Title: Protein DDI1 homolog 2 (Ddi2) in Mus musculus (entries 1 to 182 of 365)

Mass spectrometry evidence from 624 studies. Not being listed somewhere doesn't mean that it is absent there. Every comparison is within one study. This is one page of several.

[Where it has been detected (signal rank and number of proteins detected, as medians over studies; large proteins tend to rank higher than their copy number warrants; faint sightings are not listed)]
- MII oocytes: #410 of 3800 (4 studies, 370 to 1200)
- CGR8 cells: #620 of 6000 (1 study)
- small intestine: #650 of 6000 (2 studies, 250 to 1100)
- morula: #530 of 3300 (3 studies, 500 to 710)
- 4-cell embryo: #400 of 1700 (4 studies, 400 to 840)
- oocytes: #570 of 2800 (6 studies, 420 to 860)
- BMA3.1A7 cells: #800 of 5500 (1 study)
- late 1-cell embryo: #800 of 5200 (2 studies, 340 to 1300)
- late 2-cell embryo: #870 of 5200 (2 studies, 360 to 1400)
- cultured microglia: #1000 of 7000 (1 study)
- 8-cell embryo: #540 of 1900 (4 studies, 430 to 920)
- 1-cell embryo: #570 of 2000 (2 studies, 370 to 760)
- sublingual gland: #800 of 3900 (1 study)
- germinal vesicle oocytes: #800 of 3800 (2 studies, 780 to 810)
- Hepa 1-6 cells: #1100 of 6100 (2 studies, 300 to 1800)
- kidney abscess (Mus musculus with Staphylococcus aureus): #630 of 2100 (1 study)
- 2-cell embryo: #600 of 1800 (2 studies, 410 to 790)
- spinal cord macrophages: #1300 of 8400 (1 study)
- blastocyst: #940 of 4400 (3 studies, 880 to 940)
- thymus: #1300 of 7800 (3 studies, 450 to 2300)
- liver: #970 of 4600 (92 studies, middle half 780 to 1200)
- abscess interface (Mus musculus with Staphylococcus aureus): #670 of 2200 (1 study)
- intestinal crypts: #920 of 4100 (1 study)
- reticulocytes: #660 of 2000 (1 study)
- J774A.1 cells: #1100 of 5900 (1 study)
- dorsal root ganglion macrophages: #640 of 1900 (1 study)
- somites: #1300 of 7500 (1 study)
- ovary: #1300 of 6900 (2 studies, 320 to 2200)
- posterior presomitic mesoderm: #1300 of 7400 (1 study)
- anterior presomitic mesoderm: #1300 of 7500 (1 study)
- IMG microglial cells: #1400 of 7700 (2 studies, 1200 to 1700)
- peritoneal macrophages: #1300 of 6800 (1 study)
- submandibular gland: #1000 of 3900 (1 study)
- bone marrow monocytes: #1100 of 4100 (1 study)
- cancer-associated fibroblasts: #1300 of 5500 (1 study)
- bone marrow-derived macrophages: #1100 of 4300 (12 studies, middle half 970 to 1500)
- neuroblastoma tumor: #1600 of 8200 (2 studies)
- macrophages: #1300 of 5500 (2 studies, 860 to 1800)
- embryo: #1300 of 5400 (2 studies, 1100 to 1500)
- muscle stem cells: #1400 of 5900 (2 studies, 980 to 1800)
- immortalized bone marrow-derived macrophages: #1200 of 4400 (5 studies, 960 to 3400)
- E0771 cells: #1400 of 6000 (1 study)
- B cells: #1400 of 6000 (3 studies, 1400 to 1800)
- AML cells: #1400 of 5600 (1 study)
- blood progenitor cells: #1700 of 8300 (1 study)
- bone marrow-derived dendritic cells: #1100 of 3200 (1 study)
- lacrimal gland: #720 of 1500 (1 study)
- pluripotent stem cells: #1600 of 7000 (1 study)
- alveolar type 2 cells: #1200 of 3700 (1 study)
- intestine: #1700 of 7600 (3 studies, 1600 to 1900)
- hepatocytes: #1400 of 5300 (4 studies, 700 to 2100)
- Neuro-2a cells: #1600 of 6900 (3 studies, 1500 to 2700)
- Hoxb8-derived neutrophils: #1300 of 3900 (1 study)
- BV-2 cells: #1600 of 6000 (5 studies, 1200 to 2000)
- lung: #1500 of 5700 (19 studies, middle half 1100 to 2000)
- spleen: #1600 of 6300 (12 studies, middle half 1300 to 1900)
- metaphase II oocytes: #820 of 1600 (1 study)
- spleen T cells: #1200 of 3300 (1 study)
- spleen B cells: #1600 of 5900 (2 studies, 1300 to 1900)
- alveolar macrophages: #1300 of 4000 (1 study)
- peripheral nerve: #1100 of 2900 (1 study)
- primary hepatocytes: #1500 of 4900 (2 studies, 1300 to 1600)
- lung fibroblasts: #1700 of 7100 (1 study)
- femur: #1600 of 6200 (1 study)
- MutuDC cells: #1700 of 6400 (1 study)
- RAW264.7 cells: #1500 of 5100 (4 studies, 1100 to 2000)
- bone marrow inflammatory monocytes: #1700 of 6700 (1 study)
- peritoneal exudate cells: #1500 of 4700 (1 study)
- large intestine: #1800 of 7300 (1 study)
- aorta: #1300 of 3600 (3 studies, 1200 to 1400)
- induced regulatory T cells: #1300 of 3800 (1 study)
- pancreatic islets: #1700 of 5900 (5 studies, 1400 to 1900)
- neural progenitor cells: #1500 of 4600 (2 studies, 1300 to 1600)
- bone marrow: #1400 of 4400 (4 studies, 1400 to 2300)
- leukemia stem cells: #1700 of 6100 (2 studies, 1100 to 2300)
- cortical cultures: #720 of 1100 (1 study)
- CD8+ T cells: #1800 of 6500 (14 studies, middle half 1600 to 2100)
- immortalized macrophages: #1600 of 4900 (1 study)
- tenocytes: #1800 of 6200 (1 study)
- pre-B cells: #1200 of 3000 (2 studies, 1100 to 1300)
- activated CD4+ T cells: #1600 of 4600 (2 studies, 1400 to 1700)
- synovial fluid cells: #1300 of 3100 (1 study)
- paw skin: #1900 of 6900 (2 studies, 1700 to 2100)
- CD4+ T cells: #1800 of 6100 (9 studies, middle half 1400 to 2000)
- retinal progenitor cells: #1600 of 4700 (1 study)
- activated B cells: #2000 of 7800 (2 studies, 1900 to 2200)
- heart left ventricle: #1600 of 5100 (2 studies, 1500 to 1800)
- cardiac outflow tract: #1800 of 6200 (1 study)
- head: #1800 of 5800 (1 study)
- naive CD4+ T cells: #1400 of 3800 (3 studies, 1100 to 1900)
- preCFU-E bone marrow progenitors: #1600 of 4400 (1 study)
- blood myeloid cells: #1800 of 6000 (1 study)
- microglia: #1800 of 6000 (9 studies, middle half 1600 to 1900)
- aortic arch: #980 of 1700 (1 study)
- NSC-34 cells: #1900 of 6300 (1 study)
- Paneth cells (Mus musculus with Salmonella enterica): #1600 of 4600 (1 study)
- C2C12 cells: #1900 of 6100 (2 studies, 1800 to 1900)
- colonic mucus: #930 of 1500 (1 study)
- skin: #1200 of 2700 (3 studies, 930 to 1800)
- N9 microglia: #1900 of 6300 (1 study)
- kidney cortex: #1000 of 1800 (1 study)
- embryonic stem cells: #1700 of 5000 (23 studies, middle half 1500 to 2000)
- jejunum: #1800 of 5400 (3 studies, 1600 to 2300)
- proximal colon: #1900 of 5900 (1 study)
- neural stem cells: #1600 of 4000 (3 studies, 1300 to 2200)
- nucleus accumbens: #1800 of 5400 (1 study)
- liver-recruited macrophages: #1700 of 4600 (1 study)
- Paneth cells: #1700 of 4600 (1 study)
- liver endothelial cells: #1600 of 4100 (1 study)
- spermatogonia: #1900 of 5900 (2 studies, 1600 to 2300)
- retina: #1700 of 4500 (10 studies, middle half 1300 to 2200)
- preosteoclasts: #1900 of 5600 (1 study)
- forearm bone: #2000 of 6400 (1 study)
- cytotoxic T cells: #2000 of 6600 (5 studies, 1800 to 2500)
- neocortex: #1800 of 5100 (1 study)
- pelvis: #2000 of 6100 (1 study)
- Hoxb8-derived macrophages: #1800 of 5100 (2 studies, 1400 to 2200)
- full-grown oocytes: #1400 of 3200 (2 studies, 500 to 2400)
- distal colon: #2000 of 6000 (1 study)
- intestinal organoids: #1700 of 4600 (3 studies, 1400 to 1800)
- dorsal root ganglion: #2400 of 8800 (2 studies, 2200 to 2600)
- gonadal adipose tissue: #2100 of 6400 (1 study)
- natural killer cells: #1700 of 4600 (2 studies, 1700 to 1800)
- sciatic nerve: #2100 of 6400 (5 studies, 1900 to 2800)
- glomerulus: #1900 of 5100 (4 studies, 890 to 2800)
- gonadal white adipocytes: #2300 of 7600 (1 study)
- ileum: #2000 of 6100 (1 study)
- kidney: #1900 of 5200 (23 studies, middle half 1700 to 2500)
- muscle: #1600 of 3500 (1 study)
- bone marrow-derived macrophages (Mus musculus with Mycobacterium avium): #1200 of 2100 (1 study)
- lineage-negative bone marrow cells: #1700 of 4000 (1 study)
- preMegE bone marrow progenitors: #1700 of 4200 (1 study)
- stomach: #2300 of 7700 (3 studies, 1800 to 2400)
- Th17 cells: #1800 of 4600 (2 studies, 1800 to 1900)
- pancreatic epithelial cells: #2000 of 5400 (1 study)
- embryonic fibroblasts: #2200 of 6400 (21 studies, middle half 1900 to 2400)
- dentate gyrus: #1700 of 3800 (2 studies, 1600 to 1700)
- urine: #1200 of 2000 (1 study)
- frontal cortex: #2000 of 5400 (2 studies, 1800 to 2300)
- naive CD8+ T cells: #1900 of 4700 (2 studies, 1500 to 2300)
- skeletal muscle: #2000 of 5100 (4 studies, 1300 to 3700)
- tibialis anterior muscle: #1500 of 3000 (1 study)
- splenic red pulp macrophages: #2200 of 6400 (1 study)
- lung neutrophils: #1800 of 4000 (2 studies, 1700 to 1900)
- B16-F10 cells: #2400 of 7400 (1 study)
- bone marrow pro/pre-B cells: #1800 of 4200 (1 study)
- reprogrammed hepatocytes: #1800 of 3800 (1 study)
- oocytes and preimplantation embryos: #1500 of 2600 (1 study)
- glomerular endothelial cells: #1800 of 4000 (1 study)
- tendon: #1700 of 3600 (1 study)
- cerebral microvessels: #1400 of 2300 (1 study)
- cecum: #1900 of 4200 (1 study)
- neural retina: #2300 of 6200 (2 studies, 2000 to 2500)
- olfactory bulb: #1700 of 3600 (3 studies, 1600 to 2200)
- subcutaneous white adipose tissue: #2300 of 6100 (3 studies, 2000 to 2400)
- spermatocytes: #2400 of 7000 (1 study)
- γδT17 cells: #2300 of 6100 (1 study)
- hippocampus: #2100 of 5000 (23 studies, middle half 1900 to 2700)
- Pfa1 cells: #1900 of 4100 (1 study)
- primary myoblasts: #2300 of 6000 (1 study)
- aortic root: #1500 of 2400 (1 study)
- marginal zone B cells: #2100 of 4900 (1 study)
- splenic marginal zone B cells: #2100 of 4900 (1 study)
- C2C12 myotubes: #2200 of 5400 (2 studies, 1300 to 3100)
- tail tendon: #1500 of 2300 (1 study)
- gastruloids: #2100 of 5000 (1 study)
- colon: #2100 of 4800 (7 studies, 1000 to 2600)
- muscle satellite cells: #1600 of 2700 (1 study)
- back skin: #1800 of 3600 (1 study)
- mast cells: #2500 of 6600 (1 study)
- activated splenocytes: #2200 of 5000 (1 study)
- right atrium: #2300 of 5500 (1 study)
- inhibitory forebrain neurons: #1900 of 3800 (1 study)
- small intestine epithelium: #2000 of 4200 (2 studies, 1900 to 2100)
- LLC cells: #2300 of 5500 (1 study)
- epididymal white adipose tissue: #2300 of 5500 (4 studies, 2000 to 2600)
- bone marrow neutrophils: #2000 of 4000 (3 studies, 2000 to 2300)
- thalamus: #2900 of 8800 (1 study)
- pericytes: #2200 of 5000 (1 study)
- cortical astrocytes: #2500 of 6500 (1 study)
- dentate gyrus granule cell layer: #1900 of 3700 (1 study)
- visceral adipose tissue: #2500 of 6300 (2 studies, 1800 to 3200)